Mitochondrial 10-formyltetrahydrofolate dehydrogenase (Aldh1l2), Mus musculus [Q8K009]

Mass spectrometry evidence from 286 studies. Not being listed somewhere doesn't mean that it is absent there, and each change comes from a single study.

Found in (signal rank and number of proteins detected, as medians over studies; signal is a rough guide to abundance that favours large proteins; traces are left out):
  NSC-34 cells | rank 20 of 6300 (1 study)
  cancer-associated fibroblasts | rank 56 of 5500 (1 study)
  lung fibroblasts | rank 81 of 7100 (1 study)
  sublingual gland | rank 95 of 3900 (1 study)
  lymph node fibroblastic reticular cells | rank 87 of 2800 (1 study)
  B16-F10 cells | rank 140 of 7400 (1 study)
  TtT/GF cells | rank 80 of 2000 (1 study)
  submandibular gland | rank 120 of 3900 (1 study)
  fibroblasts | rank 170 of 6400 (2 studies, 71 to 270)
  B16 cells | rank 180 of 5600 (1 study)
  primary neurons | rank 260 of 9200 (1 study)
  pancreas | rank 180 of 2700 (5 studies, 89 to 240)
  NCU10K cells | rank 210 of 3600 (1 study)
  reprogrammed hepatocytes | rank 280 of 3800 (1 study)
  skin fibroblasts | rank 340 of 5400 (1 study)
  MIN6 cells | rank 360 of 5600 (2 studies, 180 to 530)
  kidney tubules | rank 530 of 6600 (1 study)
  LLC cells | rank 510 of 5500 (1 study)
  LM3 cells | rank 530 of 5800 (1 study)
  colon (Mus musculus with Citrobacter rodentium) | rank 520 of 4700 (1 study)
  pancreatic islets | rank 590 of 5700 (6 studies, 300 to 800)
  cortical neurons (Mus musculus with West Nile virus) | rank 640 of 4800 (1 study)
  ML-1 cells | rank 810 of 7000 (1 study)
  neural stem cells | rank 510 of 2700 (2 studies, 480 to 550)
  cortical cultures (Mus musculus with Human alphaherpesvirus 1) | rank 670 of 4100 (1 study)
  mixed forebrain culture | rank 630 of 3300 (1 study)
  spinal cord neural stem cells | rank 810 of 5400 (1 study)
  E0771 cells | rank 860 of 6000 (1 study)
  NIH-3T3 cells | rank 750 of 4600 (8 studies, middle half 650 to 950)
  Neuro-2a cells | rank 670 of 3500 (3 studies, 390 to 700)
  MH22a cells | rank 920 of 6300 (1 study)
  embryonic fibroblasts | rank 950 of 5900 (24 studies, middle half 570 to 1700)
  right atrium | rank 930 of 5500 (2 studies, 600 to 1300)
  left atrium | rank 910 of 5300 (2 studies, 550 to 1300)
  heart left ventricle | rank 760 of 3500 (6 studies, 480 to 1800)
  tenocytes | rank 1000 of 6200 (1 study)
  C2C12 myoblasts | rank 550 of 1700 (1 study)
  cortical cultures | rank 880 of 4200 (1 study)
  kidney medullary cells | rank 880 of 4200 (1 study)
  cardiomyocytes | rank 1100 of 5800 (2 studies, 920 to 1300)
  lacrimal gland | rank 580 of 1500 (1 study)
  hippocampal neurons | rank 1400 of 8000 (1 study)
  KPK cells | rank 970 of 3700 (1 study)
  pericytes | rank 1100 of 5000 (1 study)
  3T3-L1 adipocytes | rank 880 of 3000 (1 study)
  pulmonary artery smooth muscle cells | rank 780 of 2200 (1 study)
  Pfa1 cells | rank 1100 of 4100 (1 study)
  iKras PDAC cells | rank 1200 of 5100 (1 study)
  cortical neurons | rank 1200 of 4900 (9 studies, middle half 680 to 1400)
  Pfa1 embryonic fibroblasts | rank 750 of 1900 (1 study)
  hepatocytes | rank 1000 of 3300 (3 studies, 420 to 2100)
  calvarial osteoblasts | rank 1200 of 4800 (1 study)
  stomach | rank 1700 of 7700 (3 studies, 930 to 3700)
  cultured hippocampal neurons | rank 1300 of 4400 (1 study)
  C2C12 cells | rank 1500 of 6100 (2 studies, 1300 to 1700)
  spinal cord stem cell cultures | rank 1400 of 4900 (1 study)
  RAW264.7 cells | rank 1500 of 5300 (3 studies, 830 to 1900)
  Y1 cells | rank 1200 of 3400 (1 study)
  circle of Willis | rank 1300 of 4000 (1 study)
  back skin | rank 1300 of 3600 (1 study)
  thoracic aorta | rank 1900 of 7900 (1 study)
  lymph node T cells | rank 1800 of 7000 (1 study)
  hepatoma cells | rank 2000 of 8600 (1 study)
  astrocytes | rank 1800 of 6800 (2 studies, 94 to 3600)
  hippocampal slice culture | rank 950 of 1800 (1 study)
  GT1-7 cells | rank 1500 of 4200 (1 study)
  diaphragm | rank 1800 of 6100 (1 study)
  cortical GFP-negative cells | rank 1600 of 4700 (1 study)
  tibialis anterior muscle | rank 1300 of 3000 (1 study)
  IMG microglial cells | rank 2200 of 7700 (2 studies, 1800 to 2500)
  heart infarct border zone | rank 1300 of 2900 (1 study)
  aortic root | rank 1300 of 2400 (1 study)
  heart | rank 1700 of 4500 (20 studies, middle half 1400 to 2300)
  right ventricle | rank 1900 of 4900 (3 studies, 1200 to 2000)
  colon | rank 2000 of 5500 (6 studies, 920 to 2400)
  forepaw | rank 1600 of 3500 (1 study)
  tendon | rank 1500 of 3000 (2 studies, 880 to 2000)
  cardiac outflow tract | rank 2200 of 6200 (1 study)
  large intestine | rank 2400 of 7300 (1 study)
  cerebral cortex | rank 2400 of 7000 (3 studies, 1800 to 4000)
  embryonic cerebral cortex | rank 2300 of 6200 (2 studies, 2200 to 2400)
  aorta | rank 2000 of 4400 (3 studies, 1500 to 2200)
  paw skin | rank 2500 of 6900 (2 studies, 2000 to 3000)
  Paneth cells (Mus musculus with Salmonella enterica) | rank 2000 of 4600 (1 study)
  neuroblastoma tumor | rank 2700 of 8200 (2 studies, 1400 to 4000)
  superior mesenteric artery | rank 1500 of 2400 (1 study)
  kidney | rank 2600 of 7300 (4 studies, 900 to 3600)
  MPC3 cells | rank 1600 of 2500 (1 study)
  Paneth cells | rank 2100 of 4600 (1 study)
  cortico-hippocampal neurons | rank 1900 of 3800 (1 study)
  left ventricle | rank 2200 of 4800 (5 studies, 1300 to 2500)
  inhibitory forebrain neurons | rank 2000 of 3800 (1 study)
  colon epithelium (Mus musculus with Citrobacter rodentium) | rank 2600 of 6300 (1 study)
  skin | rank 1700 of 2700 (3 studies, 640 to 4600)
  muscle stem cells | rank 2700 of 6900 (1 study)
  skeletal muscle | rank 2300 of 5100 (4 studies, 1300 to 2800)
  immortalized bone marrow-derived macrophages | rank 2500 of 5700 (2 studies, 2400 to 2500)
  C2C12 myotubes | rank 2000 of 3800 (3 studies, 1700 to 2200)
  lung adenocarcinoma cells | rank 2400 of 5500 (1 study)
  muscle-tendon junction | rank 1900 of 3400 (1 study)
  brainstem | rank 2400 of 5000 (2 studies, 1700 to 3100)
  brain | rank 2700 of 5800 (14 studies, middle half 1700 to 4400)
  Purkinje cells | rank 1800 of 2600 (1 study)
  brain endothelial cells | rank 2900 of 6400 (2 studies, 1100 to 4700)
  lung tumor | rank 2500 of 5000 (2 studies, 1900 to 3200)
  spleen | rank 3200 of 7600 (2 studies, 2900 to 3500)
  primary myoblasts | rank 2700 of 5000 (2 studies, 2500 to 2800)
  BMA3.1A7 cells | rank 2800 of 5500 (1 study)
  CLU177 cells | rank 2400 of 4100 (1 study)
  cortex | rank 3100 of 6700 (1 study)
  spinal cord | rank 2800 of 5300 (2 studies, 1100 to 4500)
  hippocampus | rank 3200 of 6800 (7 studies, 2200 to 4900)
  cerebellum | rank 3100 of 6000 (3 studies, 2600 to 3600)
  gastrocnemius muscle | rank 2700 of 4700 (2 studies)
  posterior presomitic mesoderm | rank 3500 of 7800 (1 study)
  striatum | rank 3700 of 8300 (2 studies, 1600 to 5800)
  MEF cells | rank 3000 of 5100 (1 study)
  forebrain | rank 3700 of 7600 (1 study)
  anterior presomitic mesoderm | rank 3800 of 7800 (1 study)
  intestine | rank 2900 of 4500 (3 studies, 560 to 3000)
  embryo head | rank 3700 of 7400 (1 study)
  immortalized macrophages | rank 3100 of 4900 (1 study)
  somites | rank 3900 of 7800 (1 study)
  soleus muscle | rank 3100 of 4700 (2 studies, 2900 to 3200)
  pancreatic cancer cells | rank 3800 of 7100 (1 study)
  BV-2 cells | rank 3600 of 6000 (3 studies, 1500 to 5200)
  colon epithelial cells | rank 3900 of 6800 (3 studies, 2000 to 4400)
  small intestine epithelium | rank 3300 of 4900 (1 study)
  lung | rank 4300 of 7900 (7 studies, 1900 to 5700)
  microglia | rank 4000 of 6700 (6 studies, 3200 to 4700)
  adipose tissue | rank 4000 of 6500 (1 study)
  sciatic nerve | rank 4300 of 7100 (2 studies, 4200 to 4400)
  subcutaneous white adipose tissue | rank 4000 of 6100 (1 study)
  gonadal adipose tissue | rank 4200 of 6400 (1 study)
  Hepa 1-6 cells | rank 4600 of 7800 (1 study)
  Th2 cells | rank 4500 of 7100 (1 study)
  retina | rank 4600 of 7300 (1 study)
  bone marrow-derived macrophages | rank 4900 of 7800 (1 study)
  CD4+ T cells | rank 4800 of 7100 (1 study)
  cultured microglia | rank 4800 of 7000 (1 study)
  thalamus | rank 5400 of 8800 (1 study)
  intestinal epithelial cells | rank 5100 of 7300 (1 study)
  glomeruli | rank 6100 of 9700 (1 study)

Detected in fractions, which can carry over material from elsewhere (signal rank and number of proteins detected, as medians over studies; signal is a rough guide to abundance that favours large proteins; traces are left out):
  primary myoblasts, cytoplasm | rank 170 of 3800 (1 study)
  embryonic fibroblasts, membranes | rank 270 of 3700 (1 study)
  brown adipocytes, mitochondria | rank 260 of 3200 (1 study)
  hepatic stellate cells, membranes | rank 420 of 3900 (1 study)
  cultured cancer cell lines, extracellular vesicles | rank 270 of 1400 (1 study)
  heart, mitochondria | rank 350 of 1500 (4 studies, 260 to 450)
  heart left ventricle, soluble fraction | rank 780 of 3800 (1 study)
  heart, membranes | rank 1000 of 4900 (1 study)
  cerebral cortex, synaptoneurosomes | rank 1500 of 8600 (1 study)
  striatum, synaptosomes | rank 1600 of 7800 (1 study)
  pancreas, soluble fraction | rank 1200 of 4000 (1 study)
  cortical neuron soma, soma | rank 1600 of 5800 (1 study)
  C2C12 cells, cytoplasm | rank 1900 of 6900 (1 study)
  small intestinal epithelial cells, membranes | rank 1900 of 6400 (1 study)

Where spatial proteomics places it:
  mitochondrion | cortical neurons, RAW264.7 cells

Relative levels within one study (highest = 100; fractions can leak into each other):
  left atrium 100, right atrium 92, right ventricle 38, left ventricle 29
  stomach 100, heart 70, large intestine 70, liver 59, down to gonadal adipose tissue 27
  dorsal spinal cord 100, paw skin 79, dorsal root ganglion 19, sciatic nerve 18

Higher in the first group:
  splenic CD23+ B cells from mice, purified and stimulated in vitro | TLR9 ligand added vs none, in wild-type B cells stimulated with anti-IgM and anti-CD40 | 2.4x (n=4)
  splenic CD23+ B cells from mice, purified and stimulated in vitro | TLR9 ligand added vs none, in Rock1 knockout B cells stimulated with anti-IgM and anti-CD40 | 2x (n=4)
  brown adipose tissue of adult mice | germline Ucp1 knockout vs wild type | 1.4x (n=8)
  cultured Kras-driven mouse cancer cells (PMXS vector control line) | 24 h starvation vs untreated | 1.4x (n=3)
  EpCAM+ colonic epithelial cells sorted from distal colon of C57BL/6 mice | wild-type C. rodentium-attached cells (6 dpi) vs uninfected | 1.7x (n=3)
  EpCAM+ colonic epithelial cells sorted from distal colon of C57BL/6 mice | CRM12 C. rodentium-attached cells (6 dpi) vs uninfected | 1.5x (n=3)
  mouse embryonic fibroblasts and early iPSC colonies during reprogramming with Yamanaka factors | CYLD-deficient vs wild-type, day 3 of reprogramming | 3x (n=3)
  TRF2ts Trf2-/-;p53-/- mouse embryonic fibroblasts | LB100 vs control shRNA without drug, both after 3 h telomere uncapping at 37 °C | 2x (n=3)
  mouse CCE embryonic stem cells | catalytic-mutant LSD1 (A540E/K662A) rescue vs Lsd1 knockout | 1.5x (n=4)
  mouse EPP2 pancreatic cancer cells with doxycycline-induced Cas9 | Ctu1 knockout vs control, both DMSO | 3.3x (n=5)
  mouse EPP2 pancreatic cancer cells with doxycycline-induced Cas9 | Elp3 knockout vs control, both DMSO | 6x (n=5)
  mouse EPP2 pancreatic cancer cells with doxycycline-induced Cas9 | Ctu1 knockout vs control, both with 50 nM rapamycin | 6.9x (n=5)
  mouse EPP2 pancreatic cancer cells with doxycycline-induced Cas9 | Elp3 knockout vs control, both with 50 nM rapamycin | 7.7x (n=5)
  gastrocnemius muscle of adult male mice | muscle-specific Taz knockout vs wild type, both on high-fat control diet | 3.2x (n=5)
  gastrocnemius muscle of adult male mice | muscle-specific Taz knockout vs wild type, both on high-fat diet with fish oil | 2.5x (n=4)
  gastrocnemius muscle of adult male mice | COX10 knockout vs wild type | 4.3x (n=3)
  ultrapure mitochondria isolated from hearts of 11-week-old mice | Ssbp1 knockout vs control | 5.2x (n=5)
  ultrapure mitochondria isolated from hearts of 17-week-old mice | Ssbp1 knockout vs control | 6.1x (n=5)
  heart tissue of mice | heterozygous Chchd10 mutant knock-in vs wild type | 2.6x (n=4)
  Percoll-purified mitochondria from hearts of mice | Polrmt knockout vs control | 5.6x (n=9)
  Percoll-purified mitochondria from hearts of mice | Tfam knockout vs control | 25x (n=2)
  Percoll-purified mitochondria from hearts of mice | Mterf4 knockout vs control | 81x (n=4)
  Percoll-purified mitochondria from hearts of mice | Lrpprc knockout vs control | 88x (n=3); this study has 2 more such comparisons
  heart tissue of mice | Barth syndrome model vs wild type, both given solvent | 20x (n=3)
  hearts of mice | Rbm20-R636Q homozygous (DCM) vs wild type, both given PBS | 1.9x (n=4)
  NP-40 soluble fraction of left ventricles of 14-17 week old mice | Rbm20 P635L knock-in vs wild type | 1.7x (n=6)
  NP-40 soluble fraction of left ventricles of 14-17 week old mice | Rbm20 R636Q knock-in vs wild type | 1.9x (n=6)
  left ventricular heart tissue of mice with cardiomyocyte-selective Rhot1/2 deletion or controls | cardiomyocyte Rhot1/2 knockout vs control, at 1 day of age | 1.5x (n=6)
  mouse Hepa1-6 hepatoma cells | 6-AN/Cys@ZIF-8 (24 h) vs untreated | 2x (n=4)
  immortalized adult-derived mouse microglial (IMG) cells | Kdm5b knockout pool vs wild type | 1.6x (n=3)
  immortalized adult-derived mouse microglial (IMG) cells | LPS (24 h) vs untreated, in wild type cells | 1.6x (n=3)
  immortalized adult-derived mouse microglial (IMG) cells | LPS (24 h) vs untreated, in Kdm5b knockout cells | 2x (n=3)
  intestinal crypts from 100-day-old Apc+/Min mice | Stard7 intestinal epithelial knockout vs Stard7 floxed control, in Apc+/Min mice | 4.2x (n=5)
  cultured mouse keratinocytes co-cultured with dermal fibroblasts | Foxn1 overexpression vs GFP control, both in hypoxia | 1.6x
  Slc33a1 knockout KPK mouse lung cancer cells | Slc33a1 knockout with empty vector vs Slc33a1 cDNA add-back | 5.8x (n=3)
  liver of male C57BL/6 mice | CCl4 vs olive oil control | 2.8x (n=3)
  livers of adult female mice after 24 h fasting | hepatocyte Tsc1 knockout with RagA GTP vs wild type | 2.3x (n=4)
  liver of mice | liver-specific Lonp1 knockout vs wild type | 4.6x (n=3)
  distant normal liver tissue of mice with hepatocellular carcinoma | HCC recurrence vs no recurrence | 1.8x (n=7)
  CD11b-positive microglia isolated from cerebrum of mice | APP NL-G-F knock-in vs wild type, 12 months old | 2.1x (n=3)
  mouse prostate cancer MPC3 cells | RNF185 shRNA knockdown vs empty pLKO vector control | 1.6x (n=3)
  neocortex lysate of CD-1 mice | E15.5 vs E14 | 3.9x (n=3)
  neocortex lysate of CD-1 mice | P0 vs E17 | 1.6x (n=3)
  YFP-high sorted Purkinje neurons of mice | Mfn2 knockout vs control, at 8 weeks | 2.1x (n=3)
  murine T cells | hypoxia vs normoxia, wild type | quantified only in WT hypoxia (n=4)

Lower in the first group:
  brain of C57BL/6J mice | 4 weeks vs 1 week of age | 2x (n=9)
  C2C12 mouse myoblast cells | Zbed6 knockout vs wild type | 1.8x
  cultured dorsal root ganglion explants of adult wild-type mice | oxaliplatin (50 uM, 48 h) vs vehicle | 1.7x (n=4)
  cultured dorsal root ganglion explants of adult wild-type mice | oxaliplatin (25 uM, 48 h) vs vehicle | 1.5x (n=4)
  mouse embryonic fibroblasts and early iPSC colonies during reprogramming with Yamanaka factors | day 3 vs day 0 of reprogramming, wild-type | 2.9x (n=3)
  hearts of 26-day-old Bud23 fl/fl mice | Bud23 knockout (Mck-Cre) vs Cre-negative littermate control | 1.6x (n=3)
  left ventricle of old male C57BL/6JArc mice | polypharmacy vs control, old males | 1.5x (n=7)
  quiescent primary lung fibroblasts from mice, grown to confluence in culture | 450 mOsm/l medium vs 350 mOsm/l control, both at 37 °C | 1.6x (n=2)
  quiescent primary lung fibroblasts from mice, grown to confluence in culture | 32 °C vs 37 °C, both in 350 mOsm/l medium | 1.6x (n=2)
  matrix vesicles isolated from extracellular matrix of MC3T3-E1 mouse osteoblast cultures | day 21 vs day 7 of osteogenic differentiation | 1.9x (n=3)
  mouse MH22a hepatoma cells | tirapazamine-resistant subline (kept in 5 µM tirapazamine) vs parental line | 1.3x (n=3)
  mouse NIH-3T3 fibroblasts | valinomycin vs vehicle | 1.5x (n=3)
  NIH3T3 mouse fibroblast stable clones expressing human Erk1 | Erk1 R84H vs wild-type Erk1, day 1 | 2.1x (n=3)
  NIH3T3 mouse fibroblast stable clones expressing human Erk1 | Erk1 R84H vs wild-type Erk1, day 3 | 1.6x (n=3)
  pancreatic islets of female mice | beta-cell Vps41 knockout vs floxed control | 1.7x (n=3)
  paw skin (dermis and epidermis) of C57BL/6J mice | 14-week-old vs 4-week-old females | 2.2x (n=4)
  prostate tissue of mice | hormone pellet (8 weeks) vs untreated | 6.8x (n=7)
  right ventricle of mice | Pkp2 conditional knockout vs control | 1.3x (n=5)
  right ventricle of adult mice | chronic hypoxia vs standard chow diet (normoxia) | 1.6x (n=4)
  sciatic nerve of C57BL/6J mice | 14-week-old vs 4-week-old females | 2x (n=3)
  back skin of mice | old vs young | 1.7x (n=4)

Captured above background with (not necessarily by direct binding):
  APEX2 proximity-labelling streptavidin pull-downs from mouse C2C12 myoblasts | Twinkle-APEX2 vs empty vector | quantified only in Twinkle-APEX2 (n=3)
  APEX2 proximity-labelling streptavidin pull-downs from mouse C2C12 myoblasts | Twinkle-K320E-APEX2 vs empty vector | quantified only in K320E-APEX2 (n=3)
  lysosomal immunoprecipitates from doxycycline-inducible Cas9 mouse embryonic fibroblasts expressing TMEM192 tags | TMEM192-3xHA Lyso-IP vs TMEM192-2xFlag control IP | 2.7x (n=4)
  antibody-guided proximity-labeling pull-downs from mouse RAW264.7 macrophage cells | SSBP1 antibody vs PABPC1 antibody | 4.3x (n=3)

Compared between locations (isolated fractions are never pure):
  Mus musculus | dorsal spinal cord vs dorsal root ganglia | 5.2x higher (n=6)
  Mus musculus mitochondria | heart vs brown adipose tissue | 2.5x higher (n=5)
  heart tissue of mice | left atrium vs left ventricle | 3.5x higher (n=3)
  Mus musculus membranes | lung vs liver | quantified only in Liver untreated (n=3)
  heart tissue of mice | right atrium vs right ventricle | 2.4x higher (n=3)

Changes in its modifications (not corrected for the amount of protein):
  T213 phosphorylation (Q8K009): ULK1/ULK2 double knockout mouse embryonic fibroblasts | HBSS starvation (1 h) vs fed DMEM, in ULK1-re-expressing cells | 2.6x higher (n=5)
  T213 phosphorylation (Q8K009): quiescent primary lung fibroblasts from mice, grown to confluence in culture | 450 mOsm/l medium vs 350 mOsm/l control, both at 37 °C | 2x lower (n=2)
  T213 phosphorylation (Q8K009): quiescent primary lung fibroblasts from mice, grown to confluence in culture | 32 °C vs 37 °C, both in 350 mOsm/l medium | 1.8x lower (n=2)